**Acetyl-coenzyme A carboxylase carboxyl transferase subunit beta (accD) in Staphylococcus aureus**

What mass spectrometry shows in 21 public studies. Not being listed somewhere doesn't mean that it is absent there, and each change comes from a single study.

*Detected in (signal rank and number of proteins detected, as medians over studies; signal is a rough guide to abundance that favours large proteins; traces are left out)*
  cultured cells  rank 450 of 1300 (21 studies, middle half 340 to 580)

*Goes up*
  Staphylococcus aureus JE2 (MRSA) cultures grown on agar | growth in milk vs growth on bovine serum | 2-fold (n=5)

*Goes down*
  Staphylococcus aureus USA300 JE2 cultures in BHI broth | cefazolin (16 µg/mL) vs untreated | 1.5-fold (n=3)
  Staphylococcus aureus JE2 (MRSA) cultures grown on agar | growth on bovine serum vs growth on BHI | 1.6-fold (n=5)

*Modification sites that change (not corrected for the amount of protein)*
  T239 phosphorylation (Q2FXM6): Staphylococcus aureus cultures exposed to acidic DMEM | stp deletion vs wild type | 240-fold higher (n=4)
  T250 phosphorylation (Q2FXM6): Staphylococcus aureus cultures exposed to acidic DMEM | stp deletion vs wild type | 130-fold higher (n=4)
  T250 phosphorylation (Q2FXM6): Staphylococcus aureus NCTC 8325 cells | stp deletion vs wild type, both at pH 5.5 | 91-fold higher (n=4)